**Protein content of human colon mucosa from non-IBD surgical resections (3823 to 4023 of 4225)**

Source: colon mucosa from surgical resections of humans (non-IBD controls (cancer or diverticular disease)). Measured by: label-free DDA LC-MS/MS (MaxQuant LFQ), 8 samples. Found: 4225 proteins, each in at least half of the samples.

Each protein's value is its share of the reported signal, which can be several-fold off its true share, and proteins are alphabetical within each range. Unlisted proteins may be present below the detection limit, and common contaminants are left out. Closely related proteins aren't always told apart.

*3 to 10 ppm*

| gene | accession | name |
| --- | --- | --- |
| ABCD1 | P33897 | ATP-binding cassette sub-family D member 1 |
| ABCF3 | Q9NUQ8 | ATP-binding cassette sub-family F member 3 |
| ACOX3 | O15254 | Peroxisomal acyl-coenzyme A oxidase 3 |
| AGFG2 | O95081 | Arf-GAP domain and FG repeat-containing protein 2 |
| AGPAT1 | Q99943 | 1-acyl-sn-glycerol-3-phosphate acyltransferase alpha |
| ALG6 | Q9Y672 | Dolichyl pyrophosphate Man9GlcNAc2 alpha-1,3-glucosyltransferase |
| AMACR | Q9UHK6 | Alpha-methylacyl-CoA racemase |
| ANKRD28 | O15084 | Serine/threonine-protein phosphatase 6 regulatory ankyrin repeat subunit A |
| ANO6 | Q4KMQ2 | Anoctamin-6 |
| ARAP1 | Q96P48 | Arf-GAP with Rho-GAP domain, ANK repeat and PH domain-containing protein 1 |
| ARSL | P51690 | Arylsulfatase L |
| ATG16L1 | Q676U5 | Autophagy-related protein 16-1 |
| ATG4B | Q9Y4P1 | Cysteine protease ATG4B |
| ATPAF2 | Q8N5M1 | ATP synthase mitochondrial F1 complex assembly factor 2 |
| ATRX | P46100 | Transcriptional regulator ATRX |
| B4GALT4 | O60513 | Beta-1,4-galactosyltransferase 4 |
| BCL2L14 | Q9BZR8 | Apoptosis facilitator Bcl-2-like protein 14 |
| BLOC1S3 | Q6QNY0 | Biogenesis of lysosome-related organelles complex 1 subunit 3 |
| BRD3 | Q15059 | Bromodomain-containing protein 3 |
| BSDC1 | Q9NW68 | BSD domain-containing protein 1 |
| BTN3A3/BTN3A2 | O00478 | Butyrophilin subfamily 3 member A3 |
| C12orf57 | Q99622 | Protein C10 |
| CADM4 | Q8NFZ8 | Cell adhesion molecule 4 |
| CAMSAP3 | Q9P1Y5 | Calmodulin-regulated spectrin-associated protein 3 |
| CASP10 | Q92851 | Caspase-10 |
| CASP8 | Q14790 | Caspase-8 |
| CC2D1B | Q5T0F9 | Coiled-coil and C2 domain-containing protein 1B |
| CCDC90B | Q9GZT6 | Coiled-coil domain-containing protein 90B, mitochondrial |
| CCDC91 | Q7Z6B0 | Coiled-coil domain-containing protein 91 |
| CDA | P32320 | Cytidine deaminase |
| CDC73 | Q6P1J9 | Parafibromin |
| CETN2 | P41208 | Centrin-2 |
| CHCHD1 | Q96BP2 | Small ribosomal subunit protein mS37 |
| CLIC5 | Q9NZA1 | Chloride intracellular channel protein 5 |
| CLRN3 | Q8NCR9 | Clarin-3 |
| CORO2A | Q92828 | Coronin-2A |
| CPM | P14384 | Carboxypeptidase M |
| CROT | Q9UKG9 | Peroxisomal carnitine O-octanoyltransferase |
| CTCF | P49711 | Transcriptional repressor CTCF |
| DDX18 | Q9NVP1 | ATP-dependent RNA helicase DDX18 |
| DMBT1 | Q9UGM3 | Scavenger receptor cysteine-rich domain-containing protein DMBT1 |
| DNAJB12 | Q9NXW2 | DnaJ homolog subfamily B member 12 |
| DNASE2 | O00115 | Deoxyribonuclease-2-alpha |
| DOCK1 | Q14185 | Dedicator of cytokinesis protein 1 |
| DOCK10 | Q96BY6 | Dedicator of cytokinesis protein 10 |
| DUOX2 | Q9NRD8 | Dual oxidase 2 |
| EARS2 | Q5JPH6 | Nondiscriminating glutamyl-tRNA synthetase EARS2, mitochondrial |
| EIF2D | P41214 | Eukaryotic translation initiation factor 2D |
| EIF4G3 | O43432 | Eukaryotic translation initiation factor 4 gamma 3 |
| ELF1 | P32519 | ETS-related transcription factor Elf-1 |
| EMC4 | Q5J8M3 | ER membrane protein complex subunit 4 |
| EMILIN2 | Q9BXX0 | EMILIN-2 |
| ENDOG | Q14249 | Endonuclease G, mitochondrial |
| ENG | P17813 | Endoglin |
| ENSP00000303554 | ENSP00000303554 |  |
| ENSP00000375005 | ENSP00000375005 |  |
| ENSP00000403463 | ENSP00000403463 |  |
| ENSP00000441751 | ENSP00000441751 |  |
| ENSP00000468371 | ENSP00000468371 |  |
| EPS8L1 | Q8TE68 | Epidermal growth factor receptor kinase substrate 8-like protein 1 |
| ESRP2 | Q9H6T0 | Epithelial splicing regulatory protein 2 |
| EXD2 | Q9NVH0 | Exonuclease 3'-5' domain-containing protein 2 |
| F10 | P00742 | Coagulation factor X |
| FAM118B | Q9BPY3 | Protein FAM118B |
| FARS2 | O95363 | Phenylalanine--tRNA ligase, mitochondrial |
| FBXO7 | Q9Y3I1 | F-box only protein 7 |
| FIBP | O43427 | Acidic fibroblast growth factor intracellular-binding protein |
| FNDC3B | Q53EP0 | Fibronectin type III domain-containing protein 3B |
| GAL3ST2 | Q9H3Q3 | Galactose-3-O-sulfotransferase 2 |
| GALC | P54803 | Galactocerebrosidase |
| GHDC | Q8N2G8 | GH3 domain-containing protein |
| GIMAP5 | Q96F15 | GTPase IMAP family member 5 |
| GIMAP7 | Q8NHV1 | GTPase IMAP family member 7 |
| GMIP | Q9P107 | GEM-interacting protein |
| GPAT3 | Q53EU6 | Glycerol-3-phosphate acyltransferase 3 |
| GRAMD4 | Q6IC98 | GRAM domain-containing protein 4 |
| GTF3C5 | Q9Y5Q8 | General transcription factor 3C polypeptide 5 |
| GTPBP6 | O43824 | Putative GTP-binding protein 6 |
| GZMA | P12544 | Granzyme A |
| HDAC6 | Q9UBN7 | Protein deacetylase HDAC6 |
| HDDC2 | Q7Z4H3 | 5'-deoxynucleotidase HDDC2 |
| HGH1 | Q9BTY7 | Protein HGH1 homolog |
| IDI1 | Q13907 | Isopentenyl-diphosphate Delta-isomerase 1 |
| INPP5K | Q9BT40 | Inositol polyphosphate 5-phosphatase K |
| IPO11 | Q9UI26 | Importin-11 |
| ITGAL | P20701 | Integrin alpha-L |
| ITM2B | Q9Y287 | Integral membrane protein 2B |
| ITSN2 | Q9NZM3 | Intersectin-2 |
| JAK1 | P23458 | Tyrosine-protein kinase JAK1 |
| JAM3 | Q9BX67 | Junctional adhesion molecule C |
| KIAA0319L | Q8IZA0 | Dyslexia-associated protein KIAA0319-like protein |
| KIAA1671 | Q9BY89 | Uncharacterized protein KIAA1671 |
| LARP4 | Q71RC2 | La-related protein 4 |
| LDAH | Q9H6V9 | Lipid droplet-associated hydrolase |
| LRRC19 | Q9H756 | Leucine-rich repeat-containing protein 19 |
| LRRC40 | Q9H9A6 | Leucine-rich repeat-containing protein 40 |
| LSG1 | Q9H089 | Large subunit GTPase 1 homolog |
| MAN1A2 | O60476 | Mannosyl-oligosaccharide 1,2-alpha-mannosidase IB |
| MBD1 | Q9UIS9 | Methyl-CpG-binding domain protein 1 |
| MEMO1 | Q9Y316 | Protein MEMO1 |
| MFN1 | Q8IWA4 | Mitofusin-1 |
| MICU1 | Q9BPX6 | Calcium uptake protein 1, mitochondrial |
| MICU2 | Q8IYU8 | Calcium uptake protein 2, mitochondrial |
| MLKL | Q8NB16 | Mixed lineage kinase domain-like protein |
| MRPL27 | Q9P0M9 | Large ribosomal subunit protein bL27m |
| MSH6 | P52701 | DNA mismatch repair protein Msh6 |
| MSRB3 | Q8IXL7 | Methionine-R-sulfoxide reductase B3 |
| MT-ND1 | P03886 | NADH-ubiquinone oxidoreductase chain 1 |
| MTOR | P42345 | Serine/threonine-protein kinase mTOR |
| MUC1 | P15941 | Mucin-1 |
| MYD88 | Q99836 | Myeloid differentiation primary response protein MyD88 |
| NAA25 | Q14CX7 | N-alpha-acetyltransferase 25, NatB auxiliary subunit |
| NDE1/NDEL1 | Q9NXR1 | Nuclear distribution protein nudE homolog 1 |
| NEK7 | Q8TDX7 | Serine/threonine-protein kinase Nek7 |
| NEO1 | Q92859 | Neogenin |
| NFKB2 | Q00653 | Nuclear factor NF-kappa-B p100 subunit |
| NGFR | P08138 | Tumor necrosis factor receptor superfamily member 16 |
| NLRX1 | Q86UT6 | NLR family member X1 |
| NOMO1 | Q15155 | BOS complex subunit NOMO1 |
| NOP9 | Q86U38 | Nucleolar protein 9 |
| NUP37 | Q8NFH4 | Nucleoporin Nup37 |
| NUP43 | Q8NFH3 | Nucleoporin Nup43 |
| OSBPL11 | Q9BXB4 | Oxysterol-binding protein-related protein 11 |
| OSBPL8 | Q9BZF1 | Oxysterol-binding protein-related protein 8 |
| P4HA2 | O15460 | Prolyl 4-hydroxylase subunit alpha-2 |
| PARP9 | Q8IXQ6 | Protein mono-ADP-ribosyltransferase PARP9 |
| PBRM1 | Q86U86 | Protein polybromo-1 |
| PGM2L1 | Q6PCE3 | Glucose 1,6-bisphosphate synthase |
| PIH1D1 | Q9NWS0 | PIH1 domain-containing protein 1 |
| POFUT2 | Q9Y2G5 | GDP-fucose protein O-fucosyltransferase 2 |
| POGLUT1 | Q8NBL1 | Protein O-glucosyltransferase 1 |
| POLR1D | P0DPB6 | DNA-directed RNA polymerases I and III subunit RPAC2 |
| PPIE | Q9UNP9 | Peptidyl-prolyl cis-trans isomerase E |
| PRP4K | Q13523 | Serine/threonine-protein kinase PRP4 homolog |
| PRPF38B | Q5VTL8 | Pre-mRNA-splicing factor 38B |
| PTPRE | P23469 | Receptor-type tyrosine-protein phosphatase epsilon |
| PXDN | Q92626 | Peroxidasin homolog |
| PYGM | P11217 | Glycogen phosphorylase, muscle form |
| PZP | P20742 | Pregnancy zone protein |
| QPCTL | Q9NXS2 | Glutaminyl-peptide cyclotransferase-like protein |
| RAB2B | Q8WUD1 | Ras-related protein Rab-2B |
| RAB34 | Q9BZG1 | Ras-related protein Rab-34 |
| RAB4A | P20338 | Ras-related protein Rab-4A |
| RABEP1 | Q15276 | Rab GTPase-binding effector protein 1 |
| RBBP5 | Q15291 | Retinoblastoma-binding protein 5 |
| RBFOX2/RBFOX1 | O43251 | RNA binding protein fox-1 homolog 2 |
| RBM27 | Q9P2N5 | RNA-binding protein 27 |
| RBM42 | Q9BTD8 | RNA-binding protein 42 |
| REL | Q04864 | Proto-oncogene c-Rel |
| RETREG2 | Q8NC44 | Reticulophagy regulator 2 |
| RETREG3 | Q86VR2 | Reticulophagy regulator 3 |
| RHOT1 | Q8IXI2 | Mitochondrial Rho GTPase 1 |
| RHPN2 | Q8IUC4 | Rhophilin-2 |
| RIGI | O95786 | Antiviral innate immune response receptor RIG-I |
| RIOX2 | Q8IUF8 | Ribosomal oxygenase 2 |
| RNF126 | Q9BV68 | E3 ubiquitin-protein ligase RNF126 |
| RNF14 | Q9UBS8 | E3 ubiquitin-protein ligase RNF14 |
| RNMT | O43148 | mRNA cap guanine-N(7) methyltransferase |
| RRM2 | P31350 | Ribonucleoside-diphosphate reductase subunit M2 |
| RRP9 | O43818 | U3 small nucleolar RNA-interacting protein 2 |
| SCFD2 | Q8WU76 | Sec1 family domain-containing protein 2 |
| SDCBP2 | Q9H190 | Syntenin-2 |
| SERPINA7 | P05543 | Thyroxine-binding globulin |
| SFT2D3 | Q587I9 | Vesicle transport protein SFT2C |
| SFXN2 | Q96NB2 | Sideroflexin-2 |
| SIRT3 | Q9NTG7 | NAD-dependent protein deacetylase sirtuin-3, mitochondrial |
| SLC17A5 | Q9NRA2 | Sialin |
| SLC25A15 | Q9Y619 | Mitochondrial ornithine transporter 1 |
| SLC4A7 | Q9Y6M7 | Sodium bicarbonate cotransporter 3 |
| SMAP2 | Q8WU79 | Stromal membrane-associated protein 2 |
| SNTB1 | Q13884 | Beta-1-syntrophin |
| SNX30 | Q5VWJ9 | Sorting nexin-30 |
| SP1 | P08047 | Transcription factor Sp1 |
| SPARC | P09486 | SPARC |
| SSU72 | Q9NP77 | RNA polymerase II subunit A C-terminal domain phosphatase SSU72 |
| STRIP1 | Q5VSL9 | Striatin-interacting protein 1 |
| STX3 | Q13277 | Syntaxin-3 |
| TBC1D4 | O60343 | TBC1 domain family member 4 |
| THNSL1 | Q8IYQ7 | Threonine synthase-like 1 |
| THOC6 | Q86W42 | THO complex subunit 6 |
| TLE5 | Q08117 | TLE family member 5 |
| TMA16 | Q96EY4 | Translation machinery-associated protein 16 |
| TMEM54 | Q969K7 | Transmembrane protein 54 |
| TMOD1 | P28289 | Tropomodulin-1 |
| TOMM34 | Q15785 | Mitochondrial import receptor subunit TOM34 |
| TOX4/TOX3 | O94842 | TOX high mobility group box family member 4 |
| TRAPPC10 | P48553 | Trafficking protein particle complex subunit 10 |
| TRMT1L | Q7Z2T5 | tRNA (guanine(27)-N(2))-dimethyltransferase |
| TUBGCP3 | Q96CW5 | Gamma-tubulin complex component 3 |
| TXNIP | Q9H3M7 | Thioredoxin-interacting protein |
| UPF2 | Q9HAU5 | Regulator of nonsense transcripts 2 |
| VAMP7 | P51809 | Vesicle-associated membrane protein 7 |
| VAV1 | P15498 | Proto-oncogene vav |
| VPS50 | Q96JG6 | Syndetin |
| VSIG4 | Q9Y279 | V-set and immunoglobulin domain-containing protein 4 |
| WAS | P42768 | Actin nucleation-promoting factor WAS |
| WDR91 | A4D1P6 | WD repeat-containing protein 91 |
| WNK2 | Q9Y3S1 | Serine/threonine-protein kinase WNK2 |
| XAB2 | Q9HCS7 | Pre-mRNA-splicing factor SYF1 |
| ZDHHC13 | Q8IUH4 | Palmitoyltransferase ZDHHC13 |
| ZNRF2 | Q8NHG8 | E3 ubiquitin-protein ligase ZNRF2 |